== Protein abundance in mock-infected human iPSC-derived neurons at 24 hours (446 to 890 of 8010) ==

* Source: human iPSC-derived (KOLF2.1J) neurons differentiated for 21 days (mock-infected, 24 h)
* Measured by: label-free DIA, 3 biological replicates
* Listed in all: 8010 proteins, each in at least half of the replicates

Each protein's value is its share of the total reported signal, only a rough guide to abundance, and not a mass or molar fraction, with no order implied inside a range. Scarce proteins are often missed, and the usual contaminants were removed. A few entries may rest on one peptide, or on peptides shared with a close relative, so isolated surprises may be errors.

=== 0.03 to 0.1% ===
Alpha-actinin-4 (ACTN4); ATP synthase F(0) complex subunit e, mitochondrial (ATP5ME); V-type proton ATPase 116 kDa subunit a 1 (ATP6V0A1); Cell adhesion molecule 3 (CADM3); Carboxypeptidase E (CPE); Putative hydrolase DDAH2 (DDAH2); Dynamin-1-like protein (DNM1L); Eukaryotic initiation factor 4A-II (EIF4A2); Electron transfer flavoprotein subunit alpha, mitochondrial (ETFA); Farnesyl pyrophosphate synthase (FDPS); Lactoylglutathione lyase (GLO1); Guanine nucleotide-binding protein G(i) subunit alpha-2 (GNAI2); Importin-5 (IPO5); Ubiquitin thioesterase OTUB1 (OTUB1); Platelet-activating factor acetylhydrolase IB subunit alpha2 (PAFAH1B2); Protein arginine N-methyltransferase 1 (PRMT1); 26S proteasome non-ATPase regulatory subunit 2 (PSMD2); Large ribosomal subunit protein eL32 (RPL32); Large ribosomal subunit protein uL2 (RPL8); Small ribosomal subunit protein uS7 (RPS5); Small ribosomal subunit protein uS2 (RPSA); Amino acid transporter heavy chain SLC3A2 (SLC3A2); Alpha-synuclein (SNCA); Mitochondrial import receptor subunit TOM22 homolog (TOMM22); Transcription intermediary factor 1-beta (TRIM28).
Ubiquitin-conjugating enzyme E2 variant 1 (UBE2V1).

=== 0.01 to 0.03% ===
Alanine--tRNA ligase, cytoplasmic (AARS1); L-aminoadipate-semialdehyde dehydrogenase-phosphopantetheinyl transferase (AASDHPPT); Medium-chain specific acyl-CoA dehydrogenase, mitochondrial (ACADM); Low molecular weight phosphotyrosine protein phosphatase (ACP1); Long-chain-fatty-acid--CoA ligase 4 (ACSL4); Beta-centractin (ACTR1B); Adipose-secreted signaling protein (ADISSP); Activator of 90 kDa heat shock protein ATPase homolog 1 (AHSA1); Aldo-keto reductase family 1 member C2 (AKR1C2/AKR1C1); THO complex subunit 4 (ALYREF); Acidic leucine-rich nuclear phosphoprotein 32 family member A (ANP32A/ANP32CP); Annexin A5 (ANXA5); AP-1 complex subunit mu-1 (AP1M1); Adipocyte plasma membrane-associated protein (APMAP); Adenine phosphoribosyltransferase (APRT); Coatomer subunit delta (ARCN1); ADP-ribosylation factor 6 (ARF6); Brefeldin A-inhibited guanine nucleotide-exchange protein 1 (ARFGEF1); ADP-ribosylation factor-like protein 8B (ARL8B); Alpha-tubulin N-acetyltransferase 1 (ATAT1); Bifunctional purine biosynthesis protein ATIC (ATIC); Sodium/potassium-transporting ATPase subunit beta-3 (ATP1B3); Plasma membrane calcium-transporting ATPase 1 (ATP2B1/ATP2B4); ATP synthase F(1) complex subunit epsilon, mitochondrial (ATP5F1E/ATP5F1EP2); V-type proton ATPase subunit S1 (ATP6AP1); V-type proton ATPase subunit C 1 (ATP6V1C1); V-type proton ATPase subunit G 1 (ATP6V1G1); V-type proton ATPase subunit H (ATP6V1H); Phospholipid-transporting ATPase IA (ATP8A1); Ataxin-10 (ATXN10).
Brain acid soluble protein 1 (BASP1); Basal cell adhesion molecule (BCAM); Branched-chain-amino-acid aminotransferase, cytosolic (BCAT1); Biliverdin reductase A (BLVRA); Basigin (BSG); Transcription factor BTF3 homolog 4 (BTF3L4); eIF5-mimic protein 1 (BZW2); Calcium-binding protein 39-like (CAB39L/CAB39); Cell adhesion molecule 1 (CADM1); Calcium-dependent secretion activator 1 (CADPS); Calcium/calmodulin-dependent protein kinase type II subunit beta (CAMK2B); Calcium/calmodulin-dependent protein kinase type II subunit gamma (CAMK2G); Cysteine--tRNA ligase, cytoplasmic (CARS1); Peripheral plasma membrane protein CASK (CASK); Caspase-3 (CASP3); Core-binding factor subunit beta (CBFB); Chromobox protein homolog 5 (CBX5); Cell cycle and apoptosis regulator protein 2 (CCAR2); OX-2 membrane glycoprotein (CD200); Cyclin-dependent kinase 5 (CDK5); Centrosomal protein of 170 kDa (CEP170); Cofilin-2 (CFL2); Cytoskeleton-associated protein 4 (CKAP4); Cytoskeleton-associated protein 5 (CKAP5); CLIP-associating protein 2 (CLASP2); N-acylneuraminate cytidylyltransferase (CMAS); Calponin-3 (CNN3); CB1 cannabinoid receptor-interacting protein 1 (CNRIP1); Ciliary neurotrophic factor receptor subunit alpha (CNTFR); Coatomer subunit alpha (COPA).
Coatomer subunit beta (COPB1); Coatomer subunit beta' (COPB2); Coatomer subunit zeta-1 (COPZ1); Coronin-1A (CORO1A); Coronin-1B (CORO1B); Coronin-2B (CORO2B); Coronin-7 (CORO7); Cytochrome c oxidase subunit 4 isoform 1, mitochondrial (COX4I1); Cytochrome c oxidase subunit 5B, mitochondrial (COX5B); Cytochrome c oxidase subunit 6C (COX6C); Copine-1 (CPNE1); Cellular retinoic acid-binding protein 2 (CRABP2); Cysteine-rich protein 2 (CRIP2); Exportin-2 (CSE1L); Tyrosine-protein kinase CSK (CSK); Casein kinase II subunit alpha 3 (CSNK2A3/CSNK2A1); Cystatin-B (CSTB); C-terminal-binding protein 1 (CTBP1/CTBP2); Catenin alpha-2 (CTNNA2/CTNNA1); Catenin delta-1 (CTNND1); Catenin delta-2 (CTNND2); CTP synthase 1 (CTPS1/CTPS2); Cytoplasmic FMR1-interacting protein 2 (CYFIP2); Aspartate--tRNA ligase, cytoplasmic (DARS1); Dynactin subunit 1 (DCTN1); DNA damage-binding protein 1 (DDB1); Dolichyl-diphosphooligosaccharide--protein glycosyltransferase 48 kDa subunit (DDOST); ATP-dependent RNA helicase DDX1 (DDX1); Probable ATP-dependent RNA helicase DDX17 (DDX17); ATP-dependent RNA helicase DDX3X (DDX3X/DDX3Y).
Probable ATP-dependent RNA helicase DDX6 (DDX6); Density-regulated protein (DENR); Delta(24)-sterol reductase (DHCR24); Dihydrolipoyl dehydrogenase, mitochondrial (DLD); DnaJ homolog subfamily A member 2 (DNAJA2); Dipeptidyl peptidase 3 (DPP3); D-aminoacyl-tRNA deacylase 1 (DTD1); Cytoplasmic dynein 1 intermediate chain 2 (DYNC1I2); Cytoplasmic dynein 1 light intermediate chain 1 (DYNC1LI1); Cytoplasmic dynein 1 light intermediate chain 2 (DYNC1LI2); Dynein light chain 1, cytoplasmic (DYNLL1/DYNLL2); Delta(3,5)-Delta(2,4)-dienoyl-CoA isomerase, mitochondrial (ECH1); Enoyl-CoA hydratase, mitochondrial (ECHS1); Elongation factor 1-beta (EEF1B2); EH domain-containing protein 3 (EHD3/EHD1); Eukaryotic translation initiation factor 3 subunit A (EIF3A); Eukaryotic translation initiation factor 3 subunit C-like protein (EIF3CL/EIF3C); Eukaryotic initiation factor 4A-III (EIF4A3); Eukaryotic translation initiation factor 4B (EIF4B); Eukaryotic translation initiation factor 4E (EIF4E); Eukaryotic translation initiation factor 4 gamma 2 (EIF4G2); Eukaryotic translation initiation factor 4H (EIF4H); Eukaryotic translation initiation factor 5 (EIF5); ELAV-like protein 1 (ELAVL1); Elongin-C (ELOC); Endonuclease domain-containing 1 protein (ENDOD1); Enolase-phosphatase E1 (ENOPH1); Band 4.1-like protein 3 (EPB41L3); Endoplasmic reticulum resident protein 29 (ERP29); Eukaryotic peptide chain release factor subunit 1 (ETF1).
Electron transfer flavoprotein subunit beta (ETFB); Fatty acid-binding protein, heart (FABP3); Phenylalanine--tRNA ligase alpha subunit (FARSA); Phenylalanine--tRNA ligase beta subunit (FARSB); F-box only protein 2 (FBXO2); Squalene synthase (FDFT1); Peptidyl-prolyl cis-trans isomerase FKBP4 (FKBP4); Fructosamine-3-kinase (FN3K); Tyrosine-protein kinase Fyn (FYN/SRC/YES1); Glucose-6-phosphate 1-dehydrogenase (G6PD); Lysosomal alpha-glucosidase (GAA); Trifunctional purine biosynthetic protein adenosine-3 (GART); Glutamine amidotransferase-like class 1 domain-containing protein 3, mitochondrial (GATD3); Ganglioside-induced differentiation-associated protein 1 (GDAP1); ATPase GET3 (GET3); Guanine nucleotide-binding protein G(i) subunit alpha-1 (GNAI1); Guanine nucleotide-binding protein G(i) subunit alpha-3 (GNAI3); Guanine nucleotide-binding protein G(s) subunit alpha isoforms short (GNAS); Guanine nucleotide-binding protein G(z) subunit alpha (GNAZ); Guanine nucleotide-binding protein G(I)/G(S)/G(O) subunit gamma-2 (GNG2); Gephyrin (GPHN); Glycogen synthase kinase-3 alpha (GSK3A/GSK3B); Glutathione reductase, mitochondrial (GSR); Glutathione S-transferase Mu 3 (GSTM3); Glutathione S-transferase omega-1 (GSTO1); Trifunctional enzyme subunit alpha, mitochondrial (HADHA); Histidine--tRNA ligase, cytoplasmic (HARS1/HARS2); Hepatoma-derived growth factor (HDGF); Hepatoma-derived growth factor-related protein 3 (HDGFL3); Haloacid dehalogenase-like hydrolase domain-containing protein 2 (HDHD2).
Adenosine 5'-monophosphoramidase HINT1 (HINT1); Huntingtin-interacting protein 1 (HIP1); HLA class II histocompatibility antigen, DRB1 beta chain (HLA-DRB1); High mobility group protein B3 (HMGB3); Hydroxymethylglutaryl-CoA synthase, cytoplasmic (HMGCS1); Heterogeneous nuclear ribonucleoprotein A/B (HNRNPAB); Heterogeneous nuclear ribonucleoprotein H2 (HNRNPH2); Heterogeneous nuclear ribonucleoprotein H3 (HNRNPH3); Very-long-chain 3-oxoacyl-CoA reductase (HSD17B12); Inactive hydroxysteroid dehydrogenase-like protein 1 (HSDL1); Heat shock protein 105 kDa (HSPH1); Isoleucine--tRNA ligase, cytoplasmic (IARS1); Insulin-like growth factor 2 mRNA-binding protein 2 (IGF2BP2); Insulin-like growth factor 2 mRNA-binding protein 3 (IGF2BP3); MICOS complex subunit MIC60 (IMMT); Inosine-5'-monophosphate dehydrogenase 2 (IMPDH2); Integrin beta-1 (ITGB1); Lysine--tRNA ligase (KARS1); Kinesin-like protein KIF2A (KIF2A); Importin subunit alpha-4 (KPNA3); LanC-like protein 2 (LANCL2); Protein lin-28 homolog A (LIN28A); Vesicular integral-membrane protein VIP36 (LMAN2); Lamin-B1 (LMNB1); Leucine-rich PPR motif-containing protein, mitochondrial (LRPPRC); Leucine-rich repeat-containing protein 47 (LRRC47); Leucine-rich repeat-containing protein 59 (LRRC59); Limbic system-associated membrane protein (LSAMP); Putative RNA-binding protein Luc7-like 2 (LUC7L2); Acyl-protein thioesterase 1 (LYPLA1).
Acyl-protein thioesterase 2 (LYPLA2); Dual specificity mitogen-activated protein kinase kinase 6 (MAP2K6); Mitogen-activated protein kinase 1 (MAPK1); Mitogen-activated protein kinase 8 (MAPK8); MARCKS-related protein (MARCKSL1); Methionine--tRNA ligase, cytoplasmic (MARS1); Malignant T-cell-amplified sequence 1 (MCTS1); NAD-dependent malic enzyme, mitochondrial (ME2); Misshapen-like kinase 1 (MINK1/MAP4K4/TNIK); Mannose-P-dolichol utilization defect 1 protein (MPDU1); Protein LYRIC (MTDH); Myeloid-associated differentiation marker (MYADM); Myosin-9 (MYH9); Nascent polypeptide-associated complex subunit alpha, muscle-specific form (NACA); N-acetyl-D-glucosamine kinase (NAGK); Nucleosome assembly protein 1-like 1 (NAP1L1); Nucleosome assembly protein 1-like 4 (NAP1L4); Asparagine--tRNA ligase, cytoplasmic (NARS1); Neural cell adhesion molecule 2 (NCAM2); Neurochondrin (NCDN); Nck-associated protein 1 (NCKAP1); Protein NDRG4 (NDRG4); NADH dehydrogenase [ubiquinone] 1 alpha subcomplex subunit 13 (NDUFA13); Cytochrome c oxidase subunit NDUFA4 (NDUFA4); NADH dehydrogenase [ubiquinone] 1 alpha subcomplex subunit 9, mitochondrial (NDUFA9); NADH dehydrogenase [ubiquinone] 1 beta subcomplex subunit 10 (NDUFB10); NADH-ubiquinone oxidoreductase 75 kDa subunit, mitochondrial (NDUFS1); NADH dehydrogenase [ubiquinone] iron-sulfur protein 2, mitochondrial (NDUFS2); NADH dehydrogenase [ubiquinone] iron-sulfur protein 3, mitochondrial (NDUFS3); NADH dehydrogenase [ubiquinone] iron-sulfur protein 4, mitochondrial (NDUFS4).
NADH dehydrogenase [ubiquinone] iron-sulfur protein 7, mitochondrial (NDUFS7); Adaptin ear-binding coat-associated protein 1 (NECAP1); E3 ubiquitin-protein ligase NEDD4-like (NEDD4L); Neuronal growth regulator 1 (NEGR1); Nestin (NES); Neurofascin (NFASC); NAD(P) transhydrogenase, mitochondrial (NNT); RNA-binding protein Nova-1 (NOVA1); Neuroplastin (NPTN); GTPase NRas (NRAS/HRAS); Sterol-4-alpha-carboxylate 3-dehydrogenase, decarboxylating (NSDHL); Nuclear migration protein nudC (NUDC); Cleavage and polyadenylation specificity factor subunit 5 (NUDT21); Diphosphoinositol polyphosphate phosphohydrolase 1 (NUDT3); Nuclear transport factor 2 (NUTF2); OCIA domain-containing protein 2 (OCIAD2); Protein O-GlcNAcase (OGA); 2-oxoglutarate dehydrogenase complex component E1 (OGDH); Dynamin-like GTPase OPA1, mitochondrial (OPA1); Serine/threonine-protein kinase OSR1 (OXSR1); Protein disulfide-isomerase (P4HB); Proliferation-associated protein 2G4 (PA2G4); Polyadenylate-binding protein 4 (PABPC4); Bifunctional phosphoribosylaminoimidazole carboxylase/phosphoribosylaminoimidazole succinocarboxamide synthetase (PAICS); Serine/threonine-protein kinase PAK 1 (PAK1); Serine/threonine-protein kinase PAK 2 (PAK2); Poly(rC)-binding protein 3 (PCBP3); Protein-L-isoaspartate(D-aspartate) O-methyltransferase (PCMT1); Prenylcysteine oxidase 1 (PCYOX1); 28 kDa heat- and acid-stable phosphoprotein (PDAP1).
Pyruvate dehydrogenase E1 component subunit beta, mitochondrial (PDHB); Protein disulfide-isomerase A4 (PDIA4); Xaa-Pro dipeptidase (PEPD); 6-phosphogluconolactonase (PGLS); Phytanoyl-CoA hydroxylase-interacting protein-like (PHYHIPL); Peptidyl-prolyl cis-trans isomerase NIMA-interacting 1 (PIN1); Phosphatidylinositol 5-phosphate 4-kinase type-2 beta (PIP4K2B); 1-phosphatidylinositol 4,5-bisphosphate phosphodiesterase gamma-1 (PLCG1); Phospholipid phosphatase-related protein type 1 (PLPPR1); Plexin-A4 (PLXNA4); Inorganic pyrophosphatase 2, mitochondrial (PPA2); Peptidyl-prolyl cis-trans isomerase-like 1 (PPIL1); Protein phosphatase methylesterase 1 (PPME1); Serine/threonine-protein phosphatase PP1-beta catalytic subunit (PPP1CB); Protein phosphatase 1 regulatory subunit 7 (PPP1R7); Serine/threonine-protein phosphatase 2A 56 kDa regulatory subunit delta isoform (PPP2R5D); Protein phosphatase 3 catalytic subunit alpha (PPP3CA); Serine/threonine-protein phosphatase 2B catalytic subunit beta isoform (PPP3CB/PPP3CA/PPP3CC); PRA1 family protein 2 (PRAF2); Prolyl endopeptidase (PREP); cAMP-dependent protein kinase catalytic subunit gamma (PRKACG); cAMP-dependent protein kinase type II-alpha regulatory subunit (PRKAR2A); DNA-dependent protein kinase catalytic subunit (PRKDC); Interferon-inducible double-stranded RNA-dependent protein kinase activator A (PRKRA); Protein arginine N-methyltransferase 5 (PRMT5); Ribose-phosphate pyrophosphokinase 3 (PRPS1L1/PRPS2/PRPS1); Peroxiredoxin-like 2A (PRXL2A); Prosaposin (PSAP); Phosphoserine aminotransferase (PSAT1); Proteasome subunit alpha type-2 (PSMA2).
Proteasome subunit alpha type-3 (PSMA3); Proteasome subunit alpha type-5 (PSMA5); Proteasome subunit beta type-1 (PSMB1); Proteasome subunit beta type-3 (PSMB3); Proteasome subunit beta type-4 (PSMB4); Proteasome subunit beta type-5 (PSMB5); 26S proteasome regulatory subunit 7 (PSMC2); 26S proteasome regulatory subunit 6B (PSMC4); 26S proteasome regulatory subunit 8 (PSMC5); 26S proteasome regulatory subunit 10B (PSMC6); 26S proteasome non-ATPase regulatory subunit 1 (PSMD1); 26S proteasome non-ATPase regulatory subunit 11 (PSMD11); 26S proteasome non-ATPase regulatory subunit 12 (PSMD12); 26S proteasome non-ATPase regulatory subunit 13 (PSMD13); 26S proteasome non-ATPase regulatory subunit 14 (PSMD14); 26S proteasome non-ATPase regulatory subunit 3 (PSMD3); 26S proteasome non-ATPase regulatory subunit 4 (PSMD4); Polypyrimidine tract-binding protein 2 (PTBP2); Tyrosine-protein phosphatase non-receptor type 1 (PTPN1); Dihydropteridine reductase (QDPR); Nicotinate-nucleotide pyrophosphorylase [carboxylating] (QPRT); Ras-related protein Rab-18 (RAB18); Ras-related protein Rab-33B (RAB33B); Ras-related protein Rab-3B (RAB3B); Ras-related protein Rab-6B (RAB6B); Ras-related protein Rab-8A (RAB8A/RAB8B); RNA-binding protein Raly (RALY); Ran-specific GTPase-activating protein (RANBP1); Rap1 GTPase-GDP dissociation stimulator 1 (RAP1GDS1); Ras-related protein Rap-2c (RAP2C/RAP2B/RAP2A).
Arginine--tRNA ligase, cytoplasmic (RARS1); RNA-binding protein 4B (RBM4B/RBM4); RNA-binding protein 8A (RBM8A); Retinol dehydrogenase 11 (RDH11); Rho-related GTP-binding protein RhoB (RHOB); Ribonuclease inhibitor (RNH1); RNA-binding protein RO60 (RO60); Ribosomal protein uL16-like (RPL10L/RPL10); Putative ribosomal protein uL13-like (RPL13AP3/RPL13A); Large ribosomal subunit protein uL22 (RPL17); Large ribosomal subunit protein eL19 (RPL19); Large ribosomal subunit protein eL21 (RPL21); Large ribosomal subunit protein eL24 (RPL24); Large ribosomal subunit protein eL34 (RPL34); Large ribosomal subunit protein uL29 (RPL35); Large ribosomal subunit protein eL33 (RPL35A); Large ribosomal subunit protein eL36 (RPL36); Large ribosomal subunit protein eL38 (RPL38); Large ribosomal subunit protein uL18 (RPL5); Large ribosomal subunit protein uL6 (RPL9); Dolichyl-diphosphooligosaccharide--protein glycosyltransferase subunit 2 (RPN2); Small ribosomal subunit protein uS17 (RPS11); Small ribosomal subunit protein eS17 (RPS17); Small ribosomal subunit protein eS19 (RPS19); Small ribosomal subunit protein uS10 (RPS20); Small ribosomal subunit protein eS21 (RPS21); Small ribosomal subunit protein eS24 (RPS24); Putative ribosomal protein eS26-like (RPS26P11/RPS26); Ribosomal protein eS27-like (RPS27L/RPS27); Small ribosomal subunit protein eS6 (RPS6).
RNA-splicing ligase RtcB homolog (RTCB); RuvB-like 1 (RUVBL1); RuvB-like 2 (RUVBL2); Scaffold attachment factor B1 (SAFB); Sorting and assembly machinery component 50 homolog (SAMM50); Small COPII coat GTPase SAR1A (SAR1A); Small COPII coat GTPase SAR1B (SAR1B); Saccharopine dehydrogenase-like oxidoreductase (SCCPDH); Vesicle-trafficking protein SEC22b (SEC22B); Septin-2 (SEPTIN2); Septin-9 (SEPTIN9); SERPINE1 mRNA-binding protein 1 (SERBP1); Protein SET (SET/SETSIP); Sideroflexin-1 (SFXN1); Sideroflexin-3 (SFXN3); Adapter SH3BGRL (SH3BGRL); SH3 domain-binding glutamic acid-rich-like protein 2 (SH3BGRL2); SH3 domain-binding glutamic acid-rich-like protein 3 (SH3BGRL3); Serine hydroxymethyltransferase, mitochondrial (SHMT2); Tricarboxylate transport protein, mitochondrial (SLC25A1); Electrogenic aspartate/glutamate antiporter SLC25A12, mitochondrial (SLC25A12); Electrogenic aspartate/glutamate antiporter SLC25A13, mitochondrial (SLC25A13); Mitochondrial glutamate carrier 1 (SLC25A22); Mitochondrial adenyl nucleotide antiporter SLC25A24 (SLC25A24); Solute carrier family 2, facilitated glucose transporter member 3 (SLC2A3/SLC2A14); Clathrin coat assembly protein AP180 (SNAP91); Staphylococcal nuclease domain-containing protein 1 (SND1); U1 small nuclear ribonucleoprotein 70 kDa (SNRNP70); Small nuclear ribonucleoprotein-associated proteins B and B' (SNRPB); Small nuclear ribonucleoprotein Sm D2 (SNRPD2).
Small nuclear ribonucleoprotein G (SNRPG/SNRPGP15); Sorting nexin-12 (SNX12); Spermidine synthase (SRM); Signal recognition particle 9 kDa protein (SRP9); Lupus La protein (SSB); Single-stranded DNA-binding protein, mitochondrial (SSBP1); Translocon-associated protein subunit delta (SSR4); Stathmin-2 (STMN2); Stomatin-like protein 2, mitochondrial (STOML2); Serine-threonine kinase receptor-associated protein (STRAP); Syntaxin-1B (STX1B); Succinate--CoA ligase [ADP/GDP-forming] subunit alpha, mitochondrial (SUCLG1); Protein SGT1 homolog (SUGT1); Surfeit locus protein 4 (SURF4); Synaptic vesicle glycoprotein 2A (SV2A); Synapsin-1 (SYN1); Synaptogyrin-3 (SYNGR3); Synaptojanin-1 (SYNJ1); Synaptotagmin-11 (SYT11); Transaldolase (TALDO1); TAR DNA-binding protein 43 (TARDBP); Threonine--tRNA ligase 2, cytoplasmic (TARS3/TARS1); Transmembrane emp24 domain-containing protein 10 (TMED10); Transmembrane emp24 domain-containing protein 2 (TMED2); Transmembrane emp24 domain-containing protein 9 (TMED9); Protein kish-A (TMEM167A); Cell cycle control protein 50A (TMEM30A); Sigma intracellular receptor 2 (TMEM97); Tropomodulin-2 (TMOD2); Thymosin beta-10 (TMSB10).
Transportin-1 (TNPO1); Mitochondrial import receptor subunit TOM40 homolog (TOMM40); Mitochondrial import receptor subunit TOM70 (TOMM70); TP53-binding protein 1 (TP53BP1); Transformer-2 protein homolog beta (TRA2B); Thioredoxin domain-containing protein 17 (TXNDC17); Thioredoxin reductase 1, cytoplasmic (TXNRD1); Splicing factor U2AF 65 kDa subunit (U2AF2); Ubiquitin-conjugating enzyme E2 D3 (UBE2D3/UBE2D2); SUMO-conjugating enzyme UBC9 (UBE2I); Ubiquitin-conjugating enzyme E2 L3 (UBE2L3/UBE2L5); NEDD8-conjugating enzyme Ubc12 (UBE2M); UTP--glucose-1-phosphate uridylyltransferase (UGP2); Cytochrome b-c1 complex subunit 9 (UQCR10); Cytochrome b-c1 complex subunit 1, mitochondrial (UQCRC1); Cytochrome b-c1 complex subunit 2, mitochondrial (UQCRC2); Cytochrome b-c1 complex subunit Rieske, mitochondrial (UQCRFS1/UQCRFS1P1); Valine--tRNA ligase (VARS1); Vinculin (VCL); Vacuolar protein sorting-associated protein 26A (VPS26A); Vacuolar protein sorting-associated protein 26B (VPS26B); Vacuolar protein sorting-associated protein 4A (VPS4A); Tryptophan--tRNA ligase, cytoplasmic (WARS1); WD repeat-containing protein 47 (WDR47); Xaa-Pro aminopeptidase 1 (XPNPEP1); Exportin-1 (XPO1); Tyrosine--tRNA ligase, cytoplasmic (YARS1); Synaptobrevin homolog YKT6 (YKT6); Zinc finger C2HC domain-containing protein 1A (ZC2HC1A).